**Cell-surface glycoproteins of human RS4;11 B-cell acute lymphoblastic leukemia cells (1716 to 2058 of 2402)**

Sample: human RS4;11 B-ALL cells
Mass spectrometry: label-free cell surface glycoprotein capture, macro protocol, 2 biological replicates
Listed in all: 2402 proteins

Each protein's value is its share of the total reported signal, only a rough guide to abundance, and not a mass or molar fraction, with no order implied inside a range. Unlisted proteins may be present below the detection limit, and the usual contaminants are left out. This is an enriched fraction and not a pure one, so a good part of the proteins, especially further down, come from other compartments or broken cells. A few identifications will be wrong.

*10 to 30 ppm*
gene,name
AARS2,"Alanine--tRNA ligase, mitochondrial"
ABI1,Abl interactor 1
ACE,Angiotensin-converting enzyme
ACVR1B,Activin receptor type-1B
ADCY5,Adenylate cyclase type 5
ADPGK,ADP-dependent glucokinase
AIP,AH receptor-interacting protein
ALDH4A1,"Delta-1-pyrroline-5-carboxylate dehydrogenase, mitochondrial"
ALDH5A1,"Succinate-semialdehyde dehydrogenase, mitochondrial"
ALG1,Chitobiosyldiphosphodolichol beta-mannosyltransferase
ALG3,"Dol-P-Man:Man(5)GlcNAc(2)-PP-Dol alpha-1,3-mannosyltransferase"
ALG6,"Dolichyl pyrophosphate Man9GlcNAc2 alpha-1,3-glucosyltransferase"
APEX1,DNA repair nuclease/redox regulator APEX1
ARG1,Arginase-1
ARHGAP45,Rho GTPase-activating protein 45
ARHGEF1,Rho guanine nucleotide exchange factor 1
ARMC6,Armadillo repeat-containing protein 6
ASPM,Abnormal spindle-like microcephaly-associated protein
ATL2,Atlastin-2
ATP5F1D,"ATP synthase F(1) complex subunit delta, mitochondrial"
BCAT1,"Branched-chain-amino-acid aminotransferase, cytosolic"
BCKDHB,"2-oxoisovalerate dehydrogenase subunit beta, mitochondrial"
BLM,RecQ-like DNA helicase BLM
BRD1,Bromodomain-containing protein 1
BRIX1,Ribosome biogenesis protein BRX1 homolog
BTN3A1,Butyrophilin subfamily 3 member A1
BYSL,Bystin
BZW1,eIF5-mimic protein 2
C1orf159,Uncharacterized protein C1orf159
C2CD5,C2 domain-containing protein 5
CALD1,Caldesmon
CALHM2,Calcium homeostasis modulator protein 2
CD83,CD83 antigen
CDH4,Cadherin-4
CDK4,Cyclin-dependent kinase 4
CDK9,Cyclin-dependent kinase 9
CDKN2AIP,CDKN2A-interacting protein
CHEK1,Serine/threonine-protein kinase Chk1
CHID1,Chitinase domain-containing protein 1
CHTOP,Chromatin target of PRMT1 protein
CLN3,Battenin
CLUH,Clustered mitochondria protein homolog
CMSS1,Protein CMSS1
CNPY3,Protein canopy homolog 3
COIL,Coilin
CRIP1,Cysteine-rich protein 1
CRNKL1,Crooked neck-like protein 1
CSNK1G1/CSNK1G3,Casein kinase I isoform gamma-1
CSNK2B,Casein kinase II subunit beta
CUL4A,Cullin-4A
DAD1,Dolichyl-diphosphooligosaccharide--protein glycosyltransferase subunit DAD1
DDX27,Probable ATP-dependent RNA helicase DDX27
DDX28,Probable ATP-dependent RNA helicase DDX28
DDX42,ATP-dependent RNA helicase DDX42
DDX54,ATP-dependent RNA helicase DDX54
DDX56,Probable ATP-dependent RNA helicase DDX56
DERL2/DERL3,Derlin-2
DGLUCY,"D-glutamate cyclase, mitochondrial"
DNAJB6,DnaJ homolog subfamily B member 6
DNAJC10,DnaJ homolog subfamily C member 10
DPF2,Zinc finger protein ubi-d4
DPP7,Dipeptidyl peptidase 2
DYNC1LI1,Cytoplasmic dynein 1 light intermediate chain 1
EFHD2,EF-hand domain-containing protein D2
EFR3A,Protein EFR3 homolog A
EIF2B3,Translation initiation factor eIF2B subunit gamma
EIF2S1,Eukaryotic translation initiation factor 2 subunit 1
ELFN1,Protein ELFN1
EP400,E1A-binding protein p400
ETHE1,"Persulfide dioxygenase ETHE1, mitochondrial"
FAM111B,Serine protease FAM111B
FAM234B,Protein FAM234B
FANCI,Fanconi anemia group I protein
FAS,Tumor necrosis factor receptor superfamily member 6
FCF1,rRNA-processing protein FCF1 homolog
FKBP5,Peptidyl-prolyl cis-trans isomerase FKBP5
FLNB,Filamin-B
FLRT1,Leucine-rich repeat transmembrane protein FLRT1
FYN/YES1,Tyrosine-protein kinase Fyn
GADD45GIP1,Large ribosomal subunit protein mL64
GPR180,Integral membrane protein GPR180
GPT2,Alanine aminotransferase 2
GRPEL1,"GrpE protein homolog 1, mitochondrial"
GSPT1/GSPT2,Eukaryotic peptide chain release factor GTP-binding subunit ERF3A
GTF3C5,General transcription factor 3C polypeptide 5
H1-10,Histone H1.10
HABP2,Factor VII-activating protease
HAT1,Histone acetyltransferase type B catalytic subunit
HDAC1,Histone deacetylase 1
HIBCH,"3-hydroxyisobutyryl-CoA hydrolase, mitochondrial"
HVCN1,Voltage-gated hydrogen channel 1
IFNAR2,Interferon alpha/beta receptor 2
IGHD,Immunoglobulin heavy constant delta
INTS1,Integrator complex subunit 1
INTS2,Integrator complex subunit 2
INTS5,Integrator complex subunit 5
IPO11,Importin-11
IPO4,Importin-4
ITGB3,Integrin beta-3
JAM2,Junctional adhesion molecule B
KDM2A,Lysine-specific demethylase 2A
KIF11,Kinesin-like protein KIF11
KIFC1,Kinesin-like protein KIFC1
KNTC1,Kinetochore-associated protein 1
KPNA1,Importin subunit alpha-5
L2HGDH,"L-2-hydroxyglutarate dehydrogenase, mitochondrial"
LARP4,La-related protein 4
LCLAT1,Lysocardiolipin acyltransferase 1
LEF1,Lymphoid enhancer-binding factor 1
LILRB2,Leukocyte immunoglobulin-like receptor subfamily B member 2
LMBRD2,G-protein coupled receptor-associated protein LMBRD2
LPCAT3,Lysophospholipid acyltransferase 5
LRRC40,Leucine-rich repeat-containing protein 40
LRRFIP1,Leucine-rich repeat flightless-interacting protein 1
LRTM2,Leucine-rich repeat and transmembrane domain-containing protein 2
LYAR,Cell growth-regulating nucleolar protein
MAD2L1,Mitotic spindle assembly checkpoint protein MAD2A
MAN1A2,"Mannosyl-oligosaccharide 1,2-alpha-mannosidase IB"
MAN2A1,Alpha-mannosidase 2
MAP2K7,Dual specificity mitogen-activated protein kinase kinase 7
MARCKSL1,MARCKS-related protein
MDC1,Mediator of DNA damage checkpoint protein 1
METTL13,eEF1A lysine and N-terminal methyltransferase
MFAP3/MFAP3L,Microfibril-associated glycoprotein 3
MMTAG2,Multiple myeloma tumor-associated protein 2
MRPL17,Large ribosomal subunit protein bL17m
MRPL20,Large ribosomal subunit protein bL20m
MRPL32,Large ribosomal subunit protein bL32m
MRPL51,Large ribosomal subunit protein mL51
MRPS10,Small ribosomal subunit protein uS10m
MRPS25,Small ribosomal subunit protein mS25
MSH2,DNA mismatch repair protein Msh2
MSTO1,Protein misato homolog 1
MT-ND4,NADH-ubiquinone oxidoreductase chain 4
MYO9B,Unconventional myosin-IXb
NADK2,"NAD kinase 2, mitochondrial"
NBAS,NBAS subunit of NRZ tethering complex
NDUFA7,NADH dehydrogenase [ubiquinone] 1 alpha subcomplex subunit 7
NDUFAF6,"NADH dehydrogenase (ubiquinone) complex I, assembly factor 6"
NDUFB6,NADH dehydrogenase [ubiquinone] 1 beta subcomplex subunit 6
NIFK,MKI67 FHA domain-interacting nucleolar phosphoprotein
NKRF,NF-kappa-B-repressing factor
NOL10,Nucleolar protein 10
NOM1,Nucleolar MIF4G domain-containing protein 1
NOP14,Nucleolar protein 14
NOP53,Ribosome biogenesis protein NOP53
NSUN4,5-cytosine rRNA methyltransferase NSUN4
OSBPL8,Oxysterol-binding protein-related protein 8
OXA1L,Mitochondrial inner membrane protein OXA1L
P3H1,Prolyl 3-hydroxylase 1
PAF1,RNA polymerase II-associated factor 1 homolog
PAX5/PAX2,Paired box protein Pax-5
PDCD6,Programmed cell death protein 6
PGAM1/PGAM2/PGAM4,Phosphoglycerate mutase 1
PGRMC1,Membrane-associated progesterone receptor component 1
PGRMC2,Membrane-associated progesterone receptor component 2
PHF5A,PHD finger-like domain-containing protein 5A
PIGU,GPI-anchor transamidase component PIGU
PLPP1,Phospholipid phosphatase 1
POLR1A,DNA-directed RNA polymerase I subunit RPA1
POLR1C,DNA-directed RNA polymerases I and III subunit RPAC1
POLR2C,DNA-directed RNA polymerase II subunit RPB3
PPAN,Suppressor of SWI4 1 homolog
PRKD2,Serine/threonine-protein kinase D2
PRORP,Mitochondrial ribonuclease P catalytic subunit
PRPF38B,Pre-mRNA-splicing factor 38B
PSD3,PH and SEC7 domain-containing protein 3
PSMA6,Proteasome subunit alpha type-6
PSMD12,26S proteasome non-ATPase regulatory subunit 12
PSMD8,26S proteasome non-ATPase regulatory subunit 8
PTGER2,Prostaglandin E2 receptor EP2 subtype
PTPRD,Receptor-type tyrosine-protein phosphatase delta
PUS1,Pseudouridylate synthase 1 homolog
RAB5B,Ras-related protein Rab-5B
RAF1,RAF proto-oncogene serine/threonine-protein kinase
RAP2B/RAP2A,Ras-related protein Rap-2b
RAP2C,Ras-related protein Rap-2c
RAVER1,Ribonucleoprotein PTB-binding 1
RBBP7,Histone-binding protein RBBP7
RBM4/RBM4B,RNA-binding protein 4
RCC1,Regulator of chromosome condensation
RCSD1,CapZ-interacting protein
RNH1,Ribonuclease inhibitor
RPS21,Small ribosomal subunit protein eS21
RRAGA/RRAGB,Ras-related GTP-binding protein A
RRM2,Ribonucleoside-diphosphate reductase subunit M2
SART1,U4/U6.U5 tri-snRNP-associated protein 1
SCFD1,Sec1 family domain-containing protein 1
SDF2L1,Stromal cell-derived factor 2-like protein 1
SEC61B,Protein transport protein Sec61 subunit beta
SEH1L,Nucleoporin SEH1
SEMA4A,Semaphorin-4A
SEPTIN2,Septin-2
SF3A2,Splicing factor 3A subunit 2
SLC22A16,Solute carrier family 22 member 16
SLC22A5,Organic cation/carnitine transporter 2
SLC37A4,Glucose-6-phosphate exchanger SLC37A4
SLC4A11,Solute carrier family 4 member 11
SLTM,SAFB-like transcription modulator
SMAP1,Stromal membrane-associated protein 1
SMARCC2,SWI/SNF complex subunit SMARCC2
SMN1,Survival motor neuron protein
SNAP23,Synaptosomal-associated protein 23
SNRPB2,U2 small nuclear ribonucleoprotein B''
SNTB2,Beta-2-syntrophin
SRPRA,Signal recognition particle receptor subunit alpha
SSBP1,"Single-stranded DNA-binding protein, mitochondrial"
STIM2,Stromal interaction molecule 2
STK26/STK25/STK24,Serine/threonine-protein kinase 26
STX4,Syntaxin-4
SUZ12,Polycomb protein SUZ12
TBL2,Transducin beta-like protein 2
THOC1,THO complex subunit 1
TIMM21,Mitochondrial import inner membrane translocase subunit Tim21
TMEM126A,Transmembrane protein 126A
TMEM126B,"Complex I assembly factor TMEM126B, mitochondrial"
TMEM131L,Transmembrane protein 131-like
TMEM209,Transmembrane protein 209
TMEM263,Transmembrane protein 263
TP53BP1,TP53-binding protein 1
TPI1,Triosephosphate isomerase
TPX2,Targeting protein for Xklp2
TRAFD1,TRAF-type zinc finger domain-containing protein 1
TRPM2,Transient receptor potential cation channel subfamily M member 2
TSN,Translin
TSPAN2,Tetraspanin-2
TTF2,Transcription termination factor 2
TTYH2,Protein tweety homolog 2
UBAC2,Ubiquitin-associated domain-containing protein 2
UBAP2L,Ubiquitin-associated protein 2-like
UCHL1,Ubiquitin carboxyl-terminal hydrolase isozyme L1
UPF2,Regulator of nonsense transcripts 2
USP22,Ubiquitin carboxyl-terminal hydrolase 22
USP36,Ubiquitin carboxyl-terminal hydrolase 36
UTP11,Probable U3 small nucleolar RNA-associated protein 11
VCL,Vinculin
VKORC1L1,Vitamin K epoxide reductase complex subunit 1-like protein 1
VPS35,Vacuolar protein sorting-associated protein 35
WASHC4,WASH complex subunit 4
WDHD1,WD repeat and HMG-box DNA-binding protein 1
WDR18,WD repeat-containing protein 18
WDR37,WD repeat-containing protein 37
WDR82,WD repeat-containing protein 82
WIZ,Protein Wiz
XAB2,Pre-mRNA-splicing factor SYF1
YME1L1,ATP-dependent zinc metalloprotease YME1L1
ZCCHC8,Zinc finger CCHC domain-containing protein 8
ZDHHC5,Palmitoyltransferase ZDHHC5
ZEB2,Zinc finger E-box-binding homeobox 2
ZNF148,Zinc finger protein 148
ZNF3,Zinc finger protein 3
ZNF48,Zinc finger protein 48
ZNF579,Zinc finger protein 579
ZNF638,Zinc finger protein 638
ZNF768,Zinc finger protein 768

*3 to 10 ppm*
gene name,protein
ACOT9,"Acyl-coenzyme A thioesterase 9, mitochondrial"
ACP2,Lysosomal acid phosphatase
ACSS1,"Acetyl-coenzyme A synthetase 2-like, mitochondrial"
ARFGAP1,ADP-ribosylation factor GTPase-activating protein 1
ASMTL,Probable bifunctional dTTP/UTP pyrophosphatase/methyltransferase protein
BCAP31,B-cell receptor-associated protein 31
BCL11B,B-cell lymphoma/leukemia 11B
CARS2,"Probable cysteine--tRNA ligase, mitochondrial"
CPOX,"Oxygen-dependent coproporphyrinogen-III oxidase, mitochondrial"
DCAF1,DDB1- and CUL4-associated factor 1
DHRS7,Dehydrogenase/reductase SDR family member 7
EHMT1,Histone-lysine N-methyltransferase EHMT1
EIF3H,Eukaryotic translation initiation factor 3 subunit H
ELOVL1,Very long chain fatty acid elongase 1
EMC3,ER membrane protein complex subunit 3
ESCO2,N-acetyltransferase ESCO2
GAK,Cyclin-G-associated kinase
GPM6A,Neuronal membrane glycoprotein M6-a
GPX1,Glutathione peroxidase 1
GTF3C1,General transcription factor 3C polypeptide 1
HIBADH,"3-hydroxyisobutyrate dehydrogenase, mitochondrial"
HLA-DQB1,"HLA class II histocompatibility antigen, DQ beta 1 chain"
HPRT1,Hypoxanthine-guanine phosphoribosyltransferase
IFITM1/IFITM2/IFITM3,Interferon-induced transmembrane protein 1
IKZF2,Zinc finger protein Helios
INTS4,Integrator complex subunit 4
ITPA,Inosine triphosphate pyrophosphatase
LMNA,Prelamin-A/C
MFSD2A,Sodium-dependent lysophosphatidylcholine symporter 1
MGAT1,"Alpha-1,3-mannosyl-glycoprotein 2-beta-N-acetylglucosaminyltransferase"
MGAT5,"Alpha-1,6-mannosylglycoprotein 6-beta-N-acetylglucosaminyltransferase A"
MICB,MHC class I polypeptide-related sequence B
MRPL46,Large ribosomal subunit protein mL46
MSRA,Mitochondrial peptide methionine sulfoxide reductase
MTG1,Mitochondrial ribosome-associated GTPase 1
MTOR,Serine/threonine-protein kinase mTOR
MTX2,Metaxin-2
NACA,Nascent polypeptide-associated complex subunit alpha
NAGA,Alpha-N-acetylgalactosaminidase
NKAP/NKAPL,NF-kappa-B-activating protein
NME1,Nucleoside diphosphate kinase A
NT5DC2,5'-nucleotidase domain-containing protein 2
PATZ1,"POZ-, AT hook-, and zinc finger-containing protein 1"
PCDH18,Protocadherin-18
PLAA,Phospholipase A-2-activating protein
PLXNC1,Plexin-C1
PMM2,Phosphomannomutase 2
PPA2,"Inorganic pyrophosphatase 2, mitochondrial"
PSMB5,Proteasome subunit beta type-5
PUM1,Pumilio homolog 1
RBM10,RNA-binding protein 10
RPRD1B,Regulation of nuclear pre-mRNA domain-containing protein 1B
RRP9,U3 small nucleolar RNA-interacting protein 2
SAE1,SUMO-activating enzyme subunit 1
SDHB,"Succinate dehydrogenase [ubiquinone] iron-sulfur subunit, mitochondrial"
SELL,L-selectin
SENP1,Sentrin-specific protease 1
SERINC1,Serine incorporator 1
SLC25A32,Solute carrier family 25 member 32
SLC43A2,Large neutral amino acids transporter small subunit 4
SLFN5,Schlafen family member 5
SNTB1,Beta-1-syntrophin
SP1,Transcription factor Sp1
SPTLC2,Serine palmitoyltransferase 2
TAOK1,Serine/threonine-protein kinase TAO1
TBCB,Tubulin-folding cofactor B
TCEA1,Transcription elongation factor A protein 1
TCF12,Transcription factor 12
TGS1,Trimethylguanosine synthase
THOC6,THO complex subunit 6
TMED1,Transmembrane emp24 domain-containing protein 1
TMEM11,"Transmembrane protein 11, mitochondrial"
TMEM245,Transmembrane protein 245
TMIGD2,Transmembrane and immunoglobulin domain-containing protein 2
TRIP12,E3 ubiquitin-protein ligase TRIP12
TUBGCP4,Gamma-tubulin complex component 4
UBA2,SUMO-activating enzyme subunit 2
UQCRH/UQCRHL,"Cytochrome b-c1 complex subunit 6, mitochondrial"
UTP14A,U3 small nucleolar RNA-associated protein 14 homolog A
VTA1,Vacuolar protein sorting-associated protein VTA1 homolog
WARS1,"Tryptophan--tRNA ligase, cytoplasmic"
WDR76,WD repeat-containing protein 76
XYLT1,Xylosyltransferase 1
ZC3HAV1L,Zinc finger CCCH-type antiviral protein 1-like
ZC3HC1,Zinc finger C3HC-type protein 1
ZMYM2,Zinc finger MYM-type protein 2
ZNF687,Zinc finger protein 687
ZRANB2,Zinc finger Ran-binding domain-containing protein 2